# Chlorocebus sabaeus MESD (Mesoderm development LRP chaperone)

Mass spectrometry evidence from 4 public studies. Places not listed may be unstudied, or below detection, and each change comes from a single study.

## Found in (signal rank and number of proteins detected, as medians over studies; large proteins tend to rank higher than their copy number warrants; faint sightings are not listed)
- Vero E6 cells (Chlorocebus sabaeus with Severe acute respiratory syndrome coronavirus 2) | rank 1300 of 4400 (3 studies, 1300 to 2100)
- Vero E6 cells | rank 1700 of 5100 (2 studies, 1400 to 2000)
- COS-7 cells | rank 2200 of 7900 (1 study)